Title: Saccharomyces cerevisiae EBS1 Nonsense-mediated mRNA decay factor EBS1

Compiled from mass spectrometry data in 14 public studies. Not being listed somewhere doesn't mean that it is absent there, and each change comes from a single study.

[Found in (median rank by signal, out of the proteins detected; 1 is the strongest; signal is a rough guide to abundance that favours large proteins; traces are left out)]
cultured cells  no. 2400 of 3900 (9 studies, middle half 2100 to 2500)

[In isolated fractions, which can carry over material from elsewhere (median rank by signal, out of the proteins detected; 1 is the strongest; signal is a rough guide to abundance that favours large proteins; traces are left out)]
cultured cells, chromatin  no. 980 of 4600 (1 study)

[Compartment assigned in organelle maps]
cytosol  yeast cells

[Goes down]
Saccharomyces cerevisiae chemostat cultures at dilution rate 0.2 per hour | nitrogen limitation (C/N 50) vs carbon limitation | 1.4-fold (n=2)
chromatin fraction of alpha-factor G1-arrested Saccharomyces cerevisiae cells | Zeocin vs untreated, in wild-type cells | 1.3-fold (n=3)
Saccharomyces cerevisiae cells | Hsf1 depletion with Msn2/Msn4 deletion vs wild type, at 42 °C for 60 min | quantified only in WT soluble 42C (n=3)

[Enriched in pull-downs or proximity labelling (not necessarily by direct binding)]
TAP-tag purifications from Saccharomyces cerevisiae cells vs total protein extract of Saccharomyces cerevisiae cells | Dhh1-TAP pull-down vs total extract | quantified only in Dhh1 pull-down (n=3)
TAP-tag purifications from Saccharomyces cerevisiae cells vs total protein extract of Saccharomyces cerevisiae cells | Lsm1-TAP pull-down vs total extract | quantified only in Lsm1 pull-down (n=3)
TAP pull-downs from Saccharomyces cerevisiae BY4741 cells grown in YPD | Prp43-TAP pull-down vs untagged control pull-down | quantified only in Prp43-TAP (n=4)